== Homo sapiens ZNF629 – Zinc finger protein 629 [Q9UEG4] ==

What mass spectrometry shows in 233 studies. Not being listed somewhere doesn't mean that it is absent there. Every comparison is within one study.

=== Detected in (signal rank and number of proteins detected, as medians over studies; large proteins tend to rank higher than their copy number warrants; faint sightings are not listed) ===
D283 Med cells — #1100 of 9600 (1 study)
cancer cell lines — #1200 of 7300 (1 study)
PEO1 cells — #1500 of 6300 (1 study)
Merkel cell carcinoma xenograft tumor (Homo sapiens with Mus musculus) — #2100 of 11000 (1 study)
OV231 cells — #2000 of 7200 (1 study)
CD34+ hematopoietic stem/progenitor cells — #2300 of 7000 (1 study)
low-grade serous ovarian carcinoma cell lines — #2100 of 5500 (1 study)
OV81.2 cells — #2400 of 7200 (1 study)
LS180 cells — #3000 of 11000 (1 study)
ARPE-19 cells — #2900 of 8300 (1 study)
HEK293T cells (Homo sapiens with Severe acute respiratory syndrome coronavirus 2) — #2400 of 5200 (1 study)
pluripotent stem cell-derived neurons — #2100 of 4100 (1 study)
Flp-In T-REx 293 cells — #3100 of 8300 (1 study)
kidney tubular epithelial cells — #3400 of 9200 (1 study)
BT-20 cells — #3200 of 8100 (1 study)
TEX cells — #3000 of 6800 (1 study)
colorectal cancer organoids — #3000 of 6400 (1 study)
SK-N-SH cells (Homo sapiens with Severe acute respiratory syndrome coronavirus 2) — #2600 of 4600 (1 study)
MD55A3 cells — #3300 of 7700 (1 study)
MDA-MB-468 cells — #3900 of 11000 (1 study)
THP-1 cells — #3000 of 6300 (4 studies, 1700 to 3400)
MIA PaCa-2 cells — #3100 of 6500 (4 studies, 2900 to 5700)
TIG-3 cells — #3200 of 6700 (1 study)
HEK293T cells — #3200 of 6600 (22 studies, middle half 2500 to 4300)
AC16 cells (Homo sapiens with Severe acute respiratory syndrome coronavirus 2) — #2700 of 4400 (1 study)
stem cell-derived islets — #2800 of 4700 (1 study)
BE(2)-C cells — #3500 of 7400 (1 study)
iPSC-derived dopaminergic neurons — #3800 of 8800 (1 study)
iPSC-derived neurons — #3600 of 7500 (4 studies, 2800 to 5700)
293T cells (Homo sapiens with Severe acute respiratory syndrome coronavirus 2) — #3600 of 7600 (1 study)
293T cells — #3600 of 7600 (1 study)
iPSC-derived cardiomyocytes — #3900 of 8600 (2 studies, 3000 to 4900)
SW620 cells — #3600 of 7200 (2 studies, 3100 to 4200)
RH36 cells — #2800 of 4300 (1 study)
glioma stem cells — #4000 of 8500 (2 studies)
medulloblastoma — #3900 of 8200 (1 study)
medulloblastoma tumor — #4000 of 8300 (1 study)
iPSC-derived neuronal cells — #3800 of 7600 (1 study)
neurons — #3400 of 5800 (1 study)
1321N1 cells — #4700 of 11000 (1 study)
embryonic stem cells — #4400 of 9300 (2 studies, 4100 to 4600)
lentoid bodies — #4300 of 8700 (1 study)
Flp-In 293 cells — #4000 of 7700 (1 study)
GSC456 glioblastoma stem cells — #3800 of 7000 (1 study)
HEK293 cells — #4000 of 7400 (18 studies, middle half 3500 to 4500)
MAST109 cells — #4300 of 8700 (1 study)
HFFF-TERT fibroblasts (Homo sapiens with human cytomegalovirus) — #4000 of 7300 (1 study)
1BR3-hTERT cells — #4000 of 7400 (1 study)
OVCAR-3 cells — #4300 of 8700 (2 studies, 1900 to 6700)
SH-SY5Y cells — #4300 of 8400 (9 studies, middle half 3700 to 4800)
double-positive cells — #3600 of 5800 (1 study)
HCT116 cells — #3900 of 6700 (10 studies, middle half 3600 to 4600)
pelvis bone marrow — #3500 of 5500 (1 study)
RKO cells — #4100 of 7400 (1 study)
neural progenitor cells — #3900 of 6700 (2 studies)
Caco-2 cells (Homo sapiens with Severe acute respiratory syndrome coronavirus 2) — #3300 of 4900 (1 study)
proximal tubular epithelial cells — #3800 of 6400 (1 study)
U937 cells — #3700 of 5800 (2 studies, 2500 to 4800)
cortical organoids — #3400 of 4800 (1 study)
induced neurons — #4200 of 7600 (3 studies, 3700 to 4500)
Huh7 cells (Homo sapiens with Severe acute respiratory syndrome coronavirus 2) — #4200 of 7600 (1 study)
OCI-AML3 cells — #3500 of 5200 (2 studies, 2900 to 4100)
K562 cells — #4200 of 7600 (8 studies, middle half 3700 to 4800)
KM12 cells — #4000 of 6700 (1 study)
iPSC-derived retinal pigment epithelium — #4300 of 7600 (1 study)
IMR-90 cells — #4300 of 7500 (1 study)
SEM cells — #4500 of 8100 (1 study)
cerebral organoids — #4200 of 6900 (2 studies, 3400 to 4900)
KCNR cells — #4700 of 8700 (1 study)
NCI-H660 cells — #4900 of 9500 (1 study)
Mast97 cells — #4700 of 8700 (1 study)
Huh7 cells (Homo sapiens with MERS coronavirus) — #4200 of 6900 (1 study)
iPSC-derived midbrain progenitor cells — #4200 of 6700 (1 study)
T47D cells — #4300 of 6900 (1 study)
iPSC-derived neural cells — #4700 of 8300 (1 study)
HaCaT cells — #4700 of 8400 (1 study)
JJN-3 cells — #4800 of 8400 (1 study)
Huh7 cells — #4500 of 7600 (5 studies, 4300 to 5800)
iPSC-derived cardiac cells — #4300 of 6800 (1 study)
iPSC-derived myoblasts — #4000 of 5700 (1 study)
BLM cells — #4600 of 7700 (1 study)
T-REx-293 cells — #4400 of 7100 (2 studies, 3500 to 5300)
hESC-derived organoids — #4500 of 7200 (1 study)
SK-N-BE(2) cells — #4300 of 6600 (2 studies, 3800 to 4800)
SW480 cells — #4800 of 8200 (4 studies, 3300 to 5700)
BT-549 cells — #4600 of 7200 (2 studies, 3900 to 5200)
NB1 cells — #4900 of 8300 (2 studies, 4300 to 5400)
retinal pigment epithelium — #4500 of 7100 (1 study)
MCF7 cells — #4700 of 7800 (6 studies, 2500 to 5400)
foreskin fibroblasts — #5100 of 9000 (1 study)
induced pluripotent stem cells — #4800 of 8000 (9 studies, middle half 3400 to 5300)
skin tumor — #4400 of 6500 (1 study)
HAP1 cells — #4800 of 7800 (2 studies, 3800 to 5800)
neural stem cells — #5000 of 8400 (2 studies, 4700 to 5300)
HT-1080 cells — #5200 of 8900 (1 study)
SNU-C5 cells — #4900 of 8000 (1 study)
SNU-C5 cells (Homo sapiens with Escherichia coli) — #5300 of 9100 (1 study)
PSN1 cells — #5300 of 8900 (1 study)
MV4-11 cells — #5100 of 8100 (2 studies, 4200 to 5900)
LS1034 cells — #5000 of 7900 (1 study)
osteosarcoma cells — #4800 of 7100 (1 study)
RD cells — #5000 of 7700 (2 studies, 3400 to 6600)
embryoid bodies — #5600 of 9500 (1 study)
HepG2 cells — #5000 of 7600 (6 studies, 2500 to 6200)
mobilized peripheral blood CD34+ cells — #5200 of 8300 (1 study)
EBC-1 cells — #4800 of 7100 (1 study)
MEL202 R625G-DEG cells — #5100 of 7900 (1 study)
KYSE-270 cells — #5300 of 8300 (1 study)
DAOY cells — #4900 of 7000 (1 study)
NALM-6 cells — #5300 of 8100 (1 study)
TT cells — #5400 of 8100 (1 study)
LPS141 cells — #5400 of 8200 (1 study)
SU.86.86 cells — #5400 of 7900 (1 study)
NCI-H2030 cells — #5400 of 7900 (1 study)
iPSC-derived macrophages — #5800 of 9100 (1 study)
MDA-MB-231 cells — #5900 of 9300 (3 studies, 4400 to 6400)
A549 cells — #5500 of 8000 (3 studies, 4600 to 6600)
NCI-H929 cells — #5700 of 8500 (1 study)
HT-29 cells — #5800 of 8600 (2 studies, 4800 to 6700)
A549 cells (Homo sapiens with Influenza A virus) — #5800 of 8600 (1 study)
PANC-1 cells — #5700 of 8400 (1 study)
HEK293 Flp-In cells — #5800 of 8400 (1 study)
U2OS cells — #6000 of 8700 (1 study)
PC-3 cells — #6200 of 9000 (1 study)
SK-MEL-28 cells — #7100 of 11000 (1 study)

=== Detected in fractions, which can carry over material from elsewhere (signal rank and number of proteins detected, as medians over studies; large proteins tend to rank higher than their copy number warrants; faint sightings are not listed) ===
glioblastoma cells, mitochondria-associated membranes — #1300 of 7500 (1 study)
HEK293F cells, nucleus — #1500 of 5100 (1 study)

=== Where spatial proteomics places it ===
nucleus — NCI-H1568 cells, NCI-H1975 cells, NCI-H2009 cells, NCI-H727 cells, HEK293 cells, iNeurons
high-density nucleosol, including ribosome — HCC827 cells, MCF7 cells, NCI-H322 cells, U251 cells

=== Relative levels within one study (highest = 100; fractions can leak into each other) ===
autonomic ganglia cancer cell lines 100, haematopoietic and lymphoid cancer cell lines 74, bone cancer cell lines 72, endometrium cancer cell lines 70, down to kidney cancer cell lines 29
HCC1937 cells 100, HCC1599 cells 73, MDA-MB-453 cells 70, SUM185PE cells 61, down to BT-549 cells 40
RCH-ACV cells 100, HPB-ALL cells 97, COG-LL-402h cells 84, TMD5 cells 80, down to TANOUE cells 21
MIA PaCa-2 cells 100, Panc 10.05 cells 35, SW1990 cells 21, HPAC cells 17, down to PANC-1 cells 11
fractions of neural stem cells: nucleus 100, whole 41, cytosol 35

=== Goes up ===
day 25 vs day 0 of differentiation — human cerebral organoids derived from stem cells — 1.7× (n=4)
embryoid bodies vs iPSCs — embryoid bodies differentiated from human hi12 iPSCs vs human hi12 induced pluripotent stem cells — 2× (n=3)
gefitinib-resistant HCC827/GR vs parental HCC827 — human HCC827 lung adenocarcinoma cells — 2.3× (n=3)
cysteine-free medium vs complete medium (24 h) — human HEK293T cells — 2.5× (n=4)
25 µM mitragynine (24 h) vs DMSO vehicle — human HT-29 colorectal adenocarcinoma cells — 1.8× (n=5)
50 µM mitragynine (24 h) vs DMSO vehicle — human HT-29 colorectal adenocarcinoma cells — 1.7× (n=5)
Ngn2-induced neurons (18 days) vs hiPSCs — human hiPSC-derived Ngn2-induced neurons vs human hiPSCs — 2.4× (n=2)
day 12 vs day 0 of neuronal differentiation — H9 human embryonic stem cells differentiating into induced neurons by NGN2 induction — 1.5× (n=2)
day 7 of neuronal induction vs undifferentiated iPSCs — human iPSC-derived cells carrying doxycycline-inducible NGN2, cultured feeder-free — 2× (n=3)
day 14 of neuronal induction vs undifferentiated iPSCs — human iPSC-derived cells carrying doxycycline-inducible NGN2, cultured feeder-free — 2× (n=3)
iPSC 201B7 vs parental dermal fibroblasts — human induced pluripotent stem cells 201B7 vs human dermal fibroblasts HDF1388 in culture — 2.7× (n=3)
day 7 of neuronal differentiation vs undifferentiated iPSCs — human KOLF2.1J iPSCs differentiated into neurons in culture — 1.7× (n=5)
large cell neuroendocrine carcinoma vs adenocarcinoma — early-stage non-small cell lung cancer tumours — 1.4× (n=10)
100 nM crenolanib vs DMSO control — human MOLM-14 acute myeloid leukemia cells — 1.3× (n=3)
DOT1L inhibitor plus EZH2 inhibitor vs DMSO — human OCI-Ly8 diffuse large B cell lymphoma cells — quantified only in Combination (n=4)
STAU1 knockdown vs control — human RD embryonal rhabdomyosarcoma cells — 1.8× (n=3)
KSFM vs MEM culture medium in RWPE-1 cells — human RWPE-1 benign prostate epithelial cells — 1.6× (n=3)
differentiated vs undifferentiated, wild type — human SH-SY5Y neuroblastoma cells — 2.8× (n=3)
4 days vs 0 min of differentiation — human pluripotent stem cells differentiating into cerebral organoids — 1.6× (n=4)
8 days vs 0 min of differentiation — human pluripotent stem cells differentiating into cerebral organoids — 1.6× (n=4)
2% DMSO vs N2B27 medium without DMSO — human naive pluripotent stem cells differentiated in 2D culture toward trophectoderm — 1.6×

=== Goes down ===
6 Gy irradiation (48 h) vs untreated, in PBRM1 knockout cells — human 1BR3-hTERT immortalized fibroblasts — 1.3× (n=2)
cortical organoids (BrainPhys medium) vs undifferentiated iPSCs — 10-week cortical organoids differentiated from human induced pluripotent stem cells vs human induced pluripotent stem cells (UCLiOO017-A-1 line) — 3.2× (n=3)
FBL knockdown vs scrambled control, 96 h — cultured human cells — 1.4× (n=3)
5 µM FRB44 vs untreated — patient-derived GNS166 glioma stem cells cultured as adherent neural stem cell cultures — 2.7× (n=4)
5 µM FRB56 vs untreated — patient-derived GNS166 glioma stem cells cultured as adherent neural stem cell cultures — 3.6× (n=4)
BRG1 knockout after 8 months vs early time point — human HCT116 colorectal cancer cells — 1.6× (n=2)
AAV5 triple transfection (72 h) vs mock transfection — human FreeStyle 293-F (HEK293) suspension cells — 3× (n=3)
KRAS G13D vs wild-type KRAS expression — human HEK293 Flp-In T-REx cells with tetracycline-induced KRAS-APEX2 fusion — 2× (n=3)
14 days on 2D polystyrene vs day 0 — CD34-positive hematopoietic stem cells from mobilized peripheral blood of healthy donors, expanded in vitro — 1.9× (n=4)
simvastatin (25 µM, 48 h) vs vehicle control — human HepG2 cells — quantified only in control (n=3, technical repeats)
replicative senescent vs proliferative — NP-40-insoluble fraction of human IMR90 lung fibroblasts — 1.5× (n=4)
replicative senescent vs proliferative, both ATP-supplemented — NP-40-insoluble fraction of human IMR90 lung fibroblasts — 1.5× (n=4)
replicative senescent vs proliferative, both ATP-supplemented — NP-40-soluble fraction of human IMR90 lung fibroblasts — quantified only in Proliferative ATP (n=4)
Inflachromene (5 days) vs untreated — proliferative early-passage human IMR90 lung fibroblasts — 1.6× (n=3)
induced hepatocytes vs iPSCs, both control — induced hepatocytes differentiated from human iPSCs in culture vs human induced pluripotent stem cells — 2.1× (n=5)
day 60 vs day 5 of maturation, wild type — human iPSC-derived cardiomyocytes — 3.8× (n=3)
day 21 of differentiation vs day 0 iPSCs — human Ff-I01 iPSCs differentiated into hepatocyte-like cells in 2D culture — 1.8× (n=3)
imatinib-resistant ImR vs parental K562, both drug-free — human K562 chronic myeloid leukemia cells and their imatinib-resistant derivative ImR — 1.4× (n=4)
10-fold excess cysteine vs complete medium (24 h) — human K562 cells — 1.9× (n=4)
MALAT1 knockdown vs negative control — human LM3 hepatocellular carcinoma cells — quantified only in control (n=3)
LNCaP prostate cancer cells vs benign RWPE-1 cells, both in MEM — human LNCaP prostate cancer cells vs human RWPE-1 benign prostate epithelial cells — quantified only in RWPE-1 MEM (n=3)
palbociclib (7 days) vs DMSO, in serum-containing medium — human MDA-MB-231 breast cancer cells — 1.5× (n=2)
palbociclib (7 days) vs DMSO, serum-free medium for the last 24 h — human MDA-MB-231 breast cancer cells — 1.7× (n=3)
radioresistant vs parental (radiosensitive) — human MDA-MB-231 triple-negative breast cancer cells — 1.9× (n=3)
5 uM brequinar (24 h) vs DMSO — human PaTu-8902 pancreatic cancer cells — 1.7× (n=3)
500 nM brequinar (7 days) vs DMSO — human PaTu-8902 pancreatic cancer cells — 1.4× (n=3)
500 nM brequinar (24 h) vs DMSO — human PaTu-8988T pancreatic cancer cells — 1.4× (n=3)
day 18 vs day 0 of neuronal induction, 3D culture — human ReNcell neural stem cells differentiated into neurons — 1.3× (n=2)
10-fold excess cysteine vs complete medium (24 h) — human SKBR3 cells — 3.8× (n=3)

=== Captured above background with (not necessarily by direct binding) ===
BRD9-TurboID vs mCherry-TurboID control — streptavidin pull-downs of biotinylated proteins from human A549 cells expressing BRD9-TurboID vs streptavidin pull-downs of biotinylated proteins from human A549 cells expressing mCherry-TurboID — 6.5× (n=3)
3xFLAG-AMBRA1 pull-down vs 3xFLAG alone, both with pevonedistat — anti-FLAG pull-downs from human CHLA-266 atypical teratoid rhabdoid tumor cells — 3.1× (n=5)
anti-FLAG (FLAG-TCF7L1) pull-down vs IgG control — chromatin immunoprecipitates from doxycycline-induced human H9-TCF7L1 embryonic stem cells — quantified only in FLAG-TCF7L1 (n=3)
anti-IGF2BP3 pull-down vs control IgG, tunicamycin — anti-IGF2BP3 or control IgG immunoprecipitates from human HCT116 cells — quantified only in IGF2BP3 tunicamycin (n=3)
wild-type iRhom2-3xHA pull-down vs GFP control — anti-HA immunoprecipitates from human HEK293 cells stably expressing GFP or HA-tagged mouse iRhom2 — 23× (n=3)
BirA*Flag-tLT330 pull-down vs BirA*Flag alone — streptavidin pull-downs from human HEK293 cells — 3× (n=3)
tLT330-BirA*Flag pull-down vs BirA*Flag alone — streptavidin pull-downs from human HEK293 cells — 3.4× (n=3)
anti-CCT3 IP vs mock IgG IP, nuclear fraction — pull-downs from the nuclear fraction of DSP-crosslinked human HEK293-F cells — quantified only in nucleus CCT3 (n=4)
FLAG-SCRIB pull-down vs control pull-down — anti-FLAG pull-downs from human HEK293T cells — 14× (n=9)
ZBTB11-GFP pull-down vs GFP alone — anti-GFP chromatin pull-downs from human HEK293T cells with doxycycline-induced GFP-tagged protein — quantified only in ZBTB11-GFP (n=2)
TurboID-FOXL1 pull-down vs TurboID alone — streptavidin pull-downs from human 293T cells expressing TurboID — 3.4× (n=3)
MAFG miniTurbo pull-down (DMSO) vs NLS-miniTurbo control — streptavidin pull-downs of biotinylated proteins from human HEK293T cells expressing miniTurbo fusions — 6.9× (n=2)
ZNF746 miniTurbo pull-down (DMSO) vs NLS-miniTurbo control — streptavidin pull-downs of biotinylated proteins from human HEK293T cells expressing miniTurbo fusions — 3.1× (n=3)
CEP70 CC1-2 fragment pull-down vs RAF1 control pull-down — anti-FLAG pull-downs from human HEK293T cells transfected with N-terminal Strep-Flag-tagged constructs — 5.5× (n=6)
MBD3-3xFLAG pull-down vs untagged control pull-down — anti-FLAG pull-downs from nuclear extract of human induced pluripotent stem cells — quantified only in MBD3-FLAG (n=3)
AS25 monobody pull-down vs HA4 Y87A control monobody pull-down — streptavidin pull-downs with biotinylated monobodies from human K562 cell lysate — quantified only in AS25 (n=3)
His6-Max pull-down vs His6-GFP control pull-down — His6-tagged bait pull-downs on m-IMAC columns from human MCF-7 cell lysate — 3.6× (n=3, technical repeats)
IRF9-TurboID vs TurboID-GFP, both with IFN-α2 for 20 min — streptavidin pull-downs of biotinylated proteins from human MRC-5/hTERT lung fibroblasts expressing TurboID fusions — quantified only in IRF9 20 min (n=3)
IRF9-TurboID vs TurboID-GFP, both with IFN-α2 for 120 min — streptavidin pull-downs of biotinylated proteins from human MRC-5/hTERT lung fibroblasts expressing TurboID fusions — quantified only in IRF9 120 min (n=3)
EVI1 IP vs IgG IP, in 4x PLASS control cells — anti-EVI1 immunoprecipitates from nuclear lysates of human MUTZ3 cells vs IgG control immunoprecipitates from nuclear lysates of human MUTZ3 cells — quantified only in EVI1 IP PLASS (n=3)
EVI1 IP vs IgG IP, in 4x PLDLS cells — anti-EVI1 immunoprecipitates from nuclear lysates of human MUTZ3 cells vs IgG control immunoprecipitates from nuclear lysates of human MUTZ3 cells — quantified only in EVI1 IP PLDLS (n=3)
C/EBPα p30-BirA vs BirA alone — neutravidin pull-downs of biotinylated proteins from human NB4 cells expressing BirA ligase — 4.6× (n=4)
TurboID-TRIM52 pull-down vs TurboID-EGFP pull-down, both untreated — streptavidin pull-downs of biotinylated proteins from human RKO cells expressing TurboID-TRIM52 vs streptavidin pull-downs of biotinylated proteins from human RKO cells expressing TurboID-EGFP — 51× (n=3)
TurboID-TRIM52 pull-down vs TurboID-EGFP pull-down, both with epoxomicin — streptavidin pull-downs of biotinylated proteins from human RKO cells expressing TurboID-TRIM52 vs streptavidin pull-downs of biotinylated proteins from human RKO cells expressing TurboID-EGFP — 13× (n=3)
anti-SUMO2/3 IP vs control IgG IP, in wild-type cells — immunoprecipitates from human U2OS cells — quantified only in WT SUMO2/3 IP (n=3)
anti-SUMO2/3 IP vs control IgG IP, in SENP3 knockout cells — immunoprecipitates from human U2OS cells — quantified only in KO SUMO2/3 IP (n=3)

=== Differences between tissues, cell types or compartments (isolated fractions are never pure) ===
nucleus vs cytosol, resting cells — Homo sapiens CD4+ T cells — 3.9× higher (n=3)
nucleus vs cytoplasm in mock-infected cells — Homo sapiens cultured cells — 6.3× higher (n=4)
nuclear fraction vs cytoplasmic fraction — Homo sapiens HEK293F cells — 5× higher (n=4)
nucleus vs whole cell input — human neural stem cells — 2.3× higher (n=4)
nucleus vs cytosol — human neural stem cells — 2.8× higher (n=4)
RS4;11 B-ALL cells vs EBV B lymphoblastoid cells — Homo sapiens cell surface — quantified only in RS4;11 (n=3)

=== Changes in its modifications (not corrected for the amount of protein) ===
K148 acetylation (Q9UEG4): MS-275 (3 µM, 24 h) vs untreated — human HAP1 cells — 1.3× lower (n=3)
S28 phosphorylation (Q9UEG4): USP7 inhibitor (4 h) vs untreated — human retinal pigment epithelial cells — 1.4× lower (n=2)
S28 phosphorylation (Q9UEG4): okadaic acid vs untreated — human retinal pigment epithelial cells — 1.5× lower (n=3)
S28 phosphorylation (Q9UEG4): DYRK1B-SFB overexpression (doxycycline, 36 h) vs DYRK1B control line — human RPE1 epithelial cells — 1.7× lower (n=2)
S28 phosphorylation (Q9UEG4): 8 days vs 0 min of differentiation — human pluripotent stem cells differentiating into cerebral organoids — 3.7× higher (n=4)
S28 phosphorylation (Q9UEG4): LB-100 (4 µM, 12 h) vs untreated — human SW-480 colorectal adenocarcinoma cells — 1.6× lower (n=4)
S52 phosphorylation (Q9UEG4): 10% serum (10 min) vs untreated — human BT-474 cells — 21× lower (n=4)
S52 phosphorylation (Q9UEG4): 10% serum (10 min) vs untreated — human DLD-1 cells — 4× lower (n=4)
S52 phosphorylation (Q9UEG4): 10% serum (10 min) vs untreated — human ML-1 cells — 13× lower (n=4)
S616 phosphorylation (Q9UEG4): 10% serum (10 min) vs untreated — human cardiac myocytes (HCM) in culture — 3.1× higher (n=4)
S616 phosphorylation (Q9UEG4): 10% serum (10 min) vs untreated — human DLD-1 cells — 2.8× higher (n=4)
S616 phosphorylation (Q9UEG4): 10% serum (10 min) vs untreated — human ML-1 cells — 3.4× higher (n=4)
S625 phosphorylation (Q9UEG4): okadaic acid vs untreated — human retinal pigment epithelial cells — 1.5× higher (n=3)
S706 phosphorylation (Q9UEG4): 10% serum (10 min) vs untreated — human cardiac myocytes (HCM) in culture — 5.4× higher (n=4)
S706 phosphorylation (Q9UEG4): 10% serum (10 min) vs untreated — human ML-1 cells — 48× higher (n=4)
S761 phosphorylation (Q9UEG4): 10% serum (10 min) vs untreated — human ML-1 cells — 2.5× higher (n=4)